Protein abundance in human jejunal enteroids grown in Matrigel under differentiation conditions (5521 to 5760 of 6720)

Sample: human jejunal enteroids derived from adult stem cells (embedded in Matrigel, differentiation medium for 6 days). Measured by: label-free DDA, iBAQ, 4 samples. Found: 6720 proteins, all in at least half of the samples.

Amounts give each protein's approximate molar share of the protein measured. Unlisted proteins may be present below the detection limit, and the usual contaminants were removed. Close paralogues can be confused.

| gene | protein | amount (ppm) | found in |
| --- | --- | --- | --- |
| MLH1 | DNA mismatch repair protein Mlh1 | 2.2 | 4/4 |
| PHYH | Phytanoyl-CoA dioxygenase, peroxisomal | 2.2 | 4/4 |
| DYNC2I1 | Cytoplasmic dynein 2 intermediate chain 1 | 2.2 | 3/4 |
| Wdr82 | WD repeat-containing protein 82 | 2.2 | 4/4 |
| PITPNM1 | Membrane-associated phosphatidylinositol transfer protein 1 | 2.2 | 4/4 |
| MDN1 | Midasin | 2.2 | 4/4 |
| CCDC90B | Coiled-coil domain-containing protein 90B, mitochondrial | 2.2 | 4/4 |
| RBM4B | RNA-binding protein 4B | 2.2 | 4/4 |
| SYBU | Syntabulin | 2.2 | 4/4 |
| PRIM2 | DNA primase large subunit | 2.2 | 4/4 |
| MICALL1 | MICAL-like protein 1 | 2.2 | 4/4 |
| ITPKC | Inositol-trisphosphate 3-kinase C | 2.2 | 4/4 |
| UTP23 | rRNA-processing protein UTP23 homolog | 2.2 | 3/4 |
| C2orf49 | Ashwin | 2.2 | 4/4 |
| RNF149 | E3 ubiquitin-protein ligase RNF149 | 2.2 | 4/4 |
| TACC1 | Transforming acidic coiled-coil-containing protein 1 | 2.2 | 4/4 |
| Fos | Protein c-Fos | 2.2 | 4/4 |
| TMA16 | Translation machinery-associated protein 16 | 2.2 | 4/4 |
| OS9 | Protein OS-9 | 2.2 | 4/4 |
| CCDC61 | Centrosomal protein CCDC61 | 2.2 | 4/4 |
| VPS8 | Vacuolar protein sorting-associated protein 8 homolog | 2.2 | 4/4 |
| MB21D2 | Nucleotidyltransferase MB21D2 | 2.2 | 4/4 |
| SLMAP | Sarcolemmal membrane-associated protein | 2.2 | 4/4 |
| SMOC1 | SPARC-related modular calcium-binding protein 1 | 2.2 | 3/4 |
| PTCD1 | Pentatricopeptide repeat-containing protein 1, mitochondrial | 2.2 | 4/4 |
| B3GNT2 | N-acetyllactosaminide beta-1,3-N-acetylglucosaminyltransferase 2 | 2.2 | 4/4 |
| ILKAP | Integrin-linked kinase-associated serine/threonine phosphatase 2C | 2.2 | 4/4 |
| PRIM1 | DNA primase small subunit | 2.1 | 4/4 |
| FERMT2 | Fermitin family homolog 2 | 2.1 | 4/4 |
| GPR107 | Protein GPR107 | 2.1 | 4/4 |
| ATF2 | Cyclic AMP-dependent transcription factor ATF-2 | 2.1 | 4/4 |
| ANO9 | Anoctamin-9 | 2.1 | 4/4 |
| NLRP6 | NACHT, LRR and PYD domains-containing protein 6 | 2.1 | 3/4 |
| SLC4A1 | Band 3 anion transport protein | 2.1 | 4/4 |
| LIAS | Lipoyl synthase, mitochondrial | 2.1 | 4/4 |
| TCN1 | Transcobalamin-1 | 2.1 | 3/4 |
| ARHGDIB | Rho GDP-dissociation inhibitor 2 | 2.1 | 4/4 |
| CHEK2 | Serine/threonine-protein kinase Chk2 | 2.1 | 4/4 |
| CWC27 | Spliceosome-associated protein CWC27 homolog | 2.1 | 4/4 |
| DDX55 | ATP-dependent RNA helicase DDX55 | 2.1 | 4/4 |
| MBD1 | Methyl-CpG-binding domain protein 1 | 2.1 | 4/4 |
| AMACR | Alpha-methylacyl-CoA racemase | 2.1 | 4/4 |
| LIPG | Endothelial lipase | 2.1 | 4/4 |
| BRD3 | Bromodomain-containing protein 3 | 2.1 | 4/4 |
| PYROXD1 | Pyridine nucleotide-disulfide oxidoreductase domain-containing protein 1 | 2.1 | 4/4 |
| RTN3 | Reticulon-3 | 2.1 | 4/4 |
| MFSD8 | Major facilitator superfamily domain-containing protein 8 | 2.1 | 4/4 |
| ZMYND8 | MYND-type zinc finger-containing chromatin reader ZMYND8 | 2.1 | 4/4 |
| UNC5CL | UNC5C-like protein | 2.1 | 2/4 |
| POLR3C | DNA-directed RNA polymerase III subunit RPC3 | 2.1 | 4/4 |
| COL6A2 | Collagen alpha-2(VI) chain | 2.1 | 4/4 |
| OSBPL7 | Oxysterol-binding protein-related protein 7 | 2.1 | 4/4 |
| ATAD2 | ATPase family AAA domain-containing protein 2 | 2.1 | 4/4 |
| STOM | Stomatin | 2.1 | 3/4 |
| RABGEF1 | Rab5 GDP/GTP exchange factor | 2.1 | 4/4 |
| UTRN | Utrophin | 2.1 | 4/4 |
| SNX19 | Sorting nexin-19 | 2.1 | 4/4 |
| PARD3 | Partitioning defective 3 homolog | 2.1 | 4/4 |
| SLBP | Histone RNA hairpin-binding protein | 2.1 | 4/4 |
| SLC9A6 | Sodium/hydrogen exchanger 6 | 2.1 | 2/4 |
| PPP1R18 | Phostensin | 2.1 | 4/4 |
| DNAJC21 | DnaJ homolog subfamily C member 21 | 2.1 | 4/4 |
| FKBP5 | Peptidyl-prolyl cis-trans isomerase FKBP5 | 2.1 | 4/4 |
| OTUD7B | OTU domain-containing protein 7B | 2.1 | 4/4 |
| HYI | Putative hydroxypyruvate isomerase | 2.1 | 2/4 |
| PRPF18 | Pre-mRNA-splicing factor 18 | 2.1 | 4/4 |
| ANO10 | Anoctamin-10 | 2.1 | 4/4 |
| ATG4A | Cysteine protease ATG4A | 2.1 | 4/4 |
| PMF1 | Polyamine-modulated factor 1 | 2.1 | 3/4 |
| MYO19 | Unconventional myosin-XIX | 2.1 | 4/4 |
| GLE1 | mRNA export factor GLE1 | 2 | 4/4 |
| PPP2R2D | Serine/threonine-protein phosphatase 2A 55 kDa regulatory subunit B delta isoform | 2 | 4/4 |
| RBM19 | Probable RNA-binding protein 19 | 2 | 4/4 |
| RALBP1 | RalA-binding protein 1 | 2 | 4/4 |
| ERCC6L | DNA excision repair protein ERCC-6-like | 2 | 4/4 |
| TBC1D13 | TBC1 domain family member 13 | 2 | 4/4 |
| CXXC1 | CXXC-type zinc finger protein 1 | 2 | 4/4 |
| Snupn | Snurportin-1 | 2 | 4/4 |
| TMEM9B | Transmembrane protein 9B | 2 | 4/4 |
| FERMT3 | Fermitin family homolog 3 | 2 | 4/4 |
| ANKIB1 | Ankyrin repeat and IBR domain-containing protein 1 | 2 | 4/4 |
| SLC25A19 | Mitochondrial thiamine pyrophosphate carrier | 2 | 4/4 |
| SMPDL3A | Cyclic GMP-AMP phosphodiesterase SMPDL3A | 2 | 4/4 |
| HARS2 | Histidine--tRNA ligase, mitochondrial | 2 | 4/4 |
| Inpp5a | Inositol polyphosphate-5-phosphatase A | 2 | 4/4 |
| WNK3 | Serine/threonine-protein kinase WNK3 | 2 | 4/4 |
| GSPT2 | Eukaryotic peptide chain release factor GTP-binding subunit ERF3B | 2 | 4/4 |
| SLC29A2 | Equilibrative nucleoside transporter 2 | 2 | 2/4 |
| SYNPO | Synaptopodin | 2 | 4/4 |
| XRN1 | 5'-3' exoribonuclease 1 | 2 | 4/4 |
| ABHD3 | Phospholipase ABHD3 | 2 | 4/4 |
| ALG10/ALG10B | Dol-P-Glc:Glc(2)Man(9)GlcNAc(2)-PP-Dol alpha-1,2-glucosyltransferase | 2 | 4/4 |
| GGPS1 | Geranylgeranyl pyrophosphate synthase | 2 | 4/4 |
| Snrk | SNF-related serine/threonine-protein kinase | 2 | 4/4 |
| MIDEAS | Mitotic deacetylase-associated SANT domain protein | 2 | 4/4 |
| FANCI | Fanconi anemia group I protein | 2 | 4/4 |
| IDNK | Probable gluconokinase | 2 | 4/4 |
| RGPD3 | RanBP2-like and GRIP domain-containing protein 3 | 2 | 4/4 |
| HLTF | Helicase-like transcription factor | 2 | 4/4 |
| UTP11 | Probable U3 small nucleolar RNA-associated protein 11 | 2 | 4/4 |
| DDC | Aromatic-L-amino-acid decarboxylase | 2 | 4/4 |
| ZFYVE21 | Zinc finger FYVE domain-containing protein 21 | 2 | 4/4 |
| CLEC16A | Protein CLEC16A | 2 | 4/4 |
| RNASEH2B | Ribonuclease H2 subunit B | 2 | 4/4 |
| AKT2 | RAC-beta serine/threonine-protein kinase | 2 | 4/4 |
| HYCC1 | Hyccin | 2 | 4/4 |
| MAN1B1 | Endoplasmic reticulum mannosyl-oligosaccharide 1,2-alpha-mannosidase | 2 | 4/4 |
| B3GNT7 | UDP-GlcNAc:betaGal beta-1,3-N-acetylglucosaminyltransferase 7 | 2 | 4/4 |
| PPP4R3B | Serine/threonine-protein phosphatase 4 regulatory subunit 3B | 2 | 4/4 |
| USE1 | Vesicle transport protein USE1 | 2 | 4/4 |
| ST6GALNAC1 | Alpha-N-acetylgalactosaminide alpha-2,6-sialyltransferase 1 | 2 | 4/4 |
| PSME3IP1 | PSME3-interacting protein | 2 | 4/4 |
| NF1 | Neurofibromin | 2 | 4/4 |
| CC2D1B | Coiled-coil and C2 domain-containing protein 1B | 2 | 4/4 |
| CDCA5 | Sororin | 2 | 4/4 |
| ATRN | Attractin | 2 | 4/4 |
| Rbm15b | Putative RNA-binding protein 15B | 2 | 4/4 |
| NME7 | Nucleoside diphosphate kinase homolog 7 | 2 | 4/4 |
| AAK1 | AP2-associated protein kinase 1 | 2 | 4/4 |
| HDAC4 | Histone deacetylase 4 | 2 | 4/4 |
| KCNAB2 | Voltage-gated potassium channel subunit beta-2 | 1.9 | 4/4 |
| PRTFDC1 | Phosphoribosyltransferase domain-containing protein 1 | 1.9 | 4/4 |
| UCKL1 | Uridine-cytidine kinase-like 1 | 1.9 | 4/4 |
| ANGPTL4 | Angiopoietin-related protein 4 | 1.9 | 4/4 |
| HERPUD1 | Homocysteine-responsive endoplasmic reticulum-resident ubiquitin-like domain member 1 protein | 1.9 | 4/4 |
| ITGB2 | Integrin beta-2 | 1.9 | 4/4 |
| DNAJC25 | DnaJ homolog subfamily C member 25 | 1.9 | 4/4 |
| NKRF | NF-kappa-B-repressing factor | 1.9 | 4/4 |
| GTF2H3 | General transcription factor IIH subunit 3 | 1.9 | 3/4 |
| ENTR1 | Endosome-associated-trafficking regulator 1 | 1.9 | 4/4 |
| ERBB3 | Receptor tyrosine-protein kinase erbB-3 | 1.9 | 4/4 |
| Sbno1 | Protein strawberry notch homolog 1 | 1.9 | 4/4 |
| PPIL2 | RING-type E3 ubiquitin-protein ligase PPIL2 | 1.9 | 4/4 |
| FLCN | Folliculin | 1.9 | 4/4 |
| POLG | DNA polymerase subunit gamma-1 | 1.9 | 4/4 |
| Wwp2 | NEDD4-like E3 ubiquitin-protein ligase WWP2 | 1.9 | 4/4 |
| IFI16 | Gamma-interferon-inducible protein 16 | 1.9 | 4/4 |
| RTN4IP1 | NAD(P)H oxidoreductase RTN4IP1, mitochondrial | 1.9 | 4/4 |
| GRAMD1C | Protein Aster-C | 1.9 | 3/4 |
| ERCC2 | General transcription and DNA repair factor IIH helicase subunit XPD | 1.9 | 4/4 |
| COX18 | Cytochrome c oxidase assembly protein COX18, mitochondrial | 1.9 | 4/4 |
| SGF29 | SAGA-associated factor 29 | 1.9 | 4/4 |
| INPP4A | Inositol polyphosphate-4-phosphatase type I A | 1.9 | 4/4 |
| PHC3 | Polyhomeotic-like protein 3 | 1.9 | 2/4 |
| MLKL | Mixed lineage kinase domain-like protein | 1.9 | 4/4 |
| RIT1 | GTP-binding protein Rit1 | 1.9 | 4/4 |
| DYNC2I2 | Cytoplasmic dynein 2 intermediate chain 2 | 1.9 | 4/4 |
| PACS1 | Phosphofurin acidic cluster sorting protein 1 | 1.9 | 4/4 |
| Znf143/Znf76 | Zinc finger protein 143 | 1.9 | 4/4 |
| CHKA | Choline kinase alpha | 1.9 | 4/4 |
| SURF2 | Surfeit locus protein 2 | 1.9 | 3/4 |
| VPS13A | Intermembrane lipid transfer protein VPS13A | 1.9 | 4/4 |
| Fbxl20 | F-box/LRR-repeat protein 20 | 1.9 | 3/4 |
| RIOK1 | Serine/threonine-protein kinase RIO1 | 1.9 | 4/4 |
| ERICH1 | Glutamate-rich protein 1 | 1.9 | 4/4 |
| SNX13 | Sorting nexin-13 | 1.9 | 4/4 |
| TAF7 | Transcription initiation factor TFIID subunit 7 | 1.9 | 3/4 |
| TBC1D2 | TBC1 domain family member 2A | 1.9 | 4/4 |
| UNK | RING finger protein unkempt homolog | 1.9 | 4/4 |
| SUGP1 | SURP and G-patch domain-containing protein 1 | 1.9 | 3/4 |
| TRIM22 | E3 ubiquitin-protein ligase TRIM22 | 1.9 | 4/4 |
| EPHB3 | Ephrin type-B receptor 3 | 1.9 | 4/4 |
| ETNK1 | Ethanolamine kinase 1 | 1.8 | 2/4 |
| CYB5R4 | Cytochrome b5 reductase 4 | 1.8 | 4/4 |
| RIOK3 | Serine/threonine-protein kinase RIO3 | 1.8 | 4/4 |
| URB2 | Unhealthy ribosome biogenesis protein 2 homolog | 1.8 | 4/4 |
| NDUFAF6 | NADH dehydrogenase (ubiquinone) complex I, assembly factor 6 | 1.8 | 4/4 |
| FUT6 | 4-galactosyl-N-acetylglucosaminide 3-alpha-L-fucosyltransferase FUT6 | 1.8 | 3/4 |
| HEATR5B | HEAT repeat-containing protein 5B | 1.8 | 4/4 |
| AFTPH | Aftiphilin | 1.8 | 4/4 |
| MTERF4 | Transcription termination factor 4, mitochondrial | 1.8 | 4/4 |
| Thap12 | 52 kDa repressor of the inhibitor of the protein kinase | 1.8 | 4/4 |
| SLC25A42 | Mitochondrial coenzyme A transporter SLC25A42 | 1.8 | 4/4 |
| YLPM1 | YLP motif-containing protein 1 | 1.8 | 4/4 |
| DNAJC17 | DnaJ homolog subfamily C member 17 | 1.8 | 3/4 |
| CLIC6 | Chloride intracellular channel protein 6 | 1.8 | 4/4 |
| CHGA | Chromogranin-A | 1.8 | 3/4 |
| EIF2AK4 | eIF-2-alpha kinase GCN2 | 1.8 | 4/4 |
| CDC40 | Pre-mRNA-processing factor 17 | 1.8 | 4/4 |
| TRIP11 | Thyroid receptor-interacting protein 11 | 1.8 | 4/4 |
| GCNT3 | Beta-1,3-galactosyl-O-glycosyl-glycoprotein beta-1,6-N-acetylglucosaminyltransferase 3 | 1.8 | 4/4 |
| RABGAP1L | Rab GTPase-activating protein 1-like | 1.8 | 4/4 |
| VPS39 | Vam6/Vps39-like protein | 1.8 | 4/4 |
| TBC1D10A | TBC1 domain family member 10A | 1.8 | 4/4 |
| TMPRSS2 | Transmembrane protease serine 2 | 1.8 | 3/4 |
| SLC7A8 | Large neutral amino acids transporter small subunit 2 | 1.8 | 4/4 |
| ANK3 | Ankyrin-3 | 1.8 | 4/4 |
| LARP7 | La-related protein 7 | 1.8 | 4/4 |
| MAN1A2 | Mannosyl-oligosaccharide 1,2-alpha-mannosidase IB | 1.8 | 4/4 |
| PTPRJ | Receptor-type tyrosine-protein phosphatase eta | 1.8 | 4/4 |
| FBXO6 | F-box only protein 6 | 1.8 | 4/4 |
| CAPN7 | Calpain-7 | 1.8 | 4/4 |
| WAC | WW domain-containing adapter protein with coiled-coil | 1.8 | 4/4 |
| Celf2 | CUGBP Elav-like family member 2 | 1.8 | 4/4 |
| ZNF622 | Cytoplasmic 60S subunit biogenesis factor ZNF622 | 1.8 | 4/4 |
| TRAPPC10 | Trafficking protein particle complex subunit 10 | 1.8 | 4/4 |
| KIF2C | Kinesin-like protein KIF2C | 1.8 | 4/4 |
| FAM210B | Protein FAM210B, mitochondrial | 1.8 | 4/4 |
| WDR81 | WD repeat-containing protein 81 | 1.8 | 4/4 |
| PIK3C2B | Phosphatidylinositol 4-phosphate 3-kinase C2 domain-containing subunit beta | 1.8 | 4/4 |
| INTS13 | Integrator complex subunit 13 | 1.7 | 4/4 |
| RAB3IP | Rab-3A-interacting protein | 1.7 | 4/4 |
| Ints11 | Integrator complex subunit 11 | 1.7 | 4/4 |
| CRLS1 | Cardiolipin synthase (CMP-forming) | 1.7 | 2/4 |
| ELP5 | Elongator complex protein 5 | 1.7 | 4/4 |
| BSPRY | B box and SPRY domain-containing protein | 1.7 | 4/4 |
| SYNRG | Synergin gamma | 1.7 | 4/4 |
| Pomgnt1 | Protein O-linked-mannose beta-1,2-N-acetylglucosaminyltransferase 1 | 1.7 | 4/4 |
| NIPBL | Nipped-B-like protein | 1.7 | 4/4 |
| CALCOCO2 | Calcium-binding and coiled-coil domain-containing protein 2 | 1.7 | 4/4 |
| MICALL2 | MICAL-like protein 2 | 1.7 | 4/4 |
| PACS2 | Phosphofurin acidic cluster sorting protein 2 | 1.7 | 4/4 |
| IPO13 | Importin-13 | 1.7 | 4/4 |
| FOXP4 | Forkhead box protein P4 | 1.7 | 4/4 |
| NRBF2 | Nuclear receptor-binding factor 2 | 1.7 | 3/4 |
| TAPT1 | Transmembrane anterior posterior transformation protein 1 homolog | 1.7 | 3/4 |
| CLIP2 | CAP-Gly domain-containing linker protein 2 | 1.7 | 4/4 |
| VRK3 | Serine/threonine-protein kinase VRK3 | 1.7 | 4/4 |
| MIOS | GATOR2 complex protein MIOS | 1.7 | 4/4 |
| MTMR10 | Myotubularin-related protein 10 | 1.7 | 4/4 |
| WIZ | Protein Wiz | 1.7 | 4/4 |
| IRAK4 | Interleukin-1 receptor-associated kinase 4 | 1.7 | 3/4 |
| MPND | MPN domain-containing protein | 1.7 | 4/4 |
| LARP1B | La-related protein 1B | 1.7 | 4/4 |
| TGOLN2 | Trans-Golgi network integral membrane protein 2 | 1.7 | 4/4 |
| CHM | Rab proteins geranylgeranyltransferase component A 1 | 1.7 | 4/4 |
| MOB3B | MOB kinase activator 3B | 1.7 | 4/4 |
| TTC7A | Tetratricopeptide repeat protein 7A | 1.7 | 4/4 |
| GPRC5C | G-protein coupled receptor family C group 5 member C | 1.7 | 4/4 |
| UBE2Q1 | Ubiquitin-conjugating enzyme E2 Q1 | 1.7 | 4/4 |
| BTN3A3 | Butyrophilin subfamily 3 member A3 | 1.7 | 4/4 |
| RNF113A | E3 ubiquitin-protein ligase RNF113A | 1.7 | 4/4 |
| CCDC88C | Protein Daple | 1.7 | 4/4 |
| GPT2 | Alanine aminotransferase 2 | 1.7 | 4/4 |
| C2CD2L | Phospholipid transfer protein C2CD2L | 1.7 | 4/4 |
| ESRRA | Steroid hormone receptor ERR1 | 1.7 | 4/4 |
| SLC46A1 | Proton-coupled folate transporter | 1.7 | 2/4 |
| PTPN18 | Tyrosine-protein phosphatase non-receptor type 18 | 1.7 | 4/4 |
| PPP1R13B | Apoptosis-stimulating of p53 protein 1 | 1.7 | 4/4 |
| ARHGAP35 | Rho GTPase-activating protein 35 | 1.7 | 4/4 |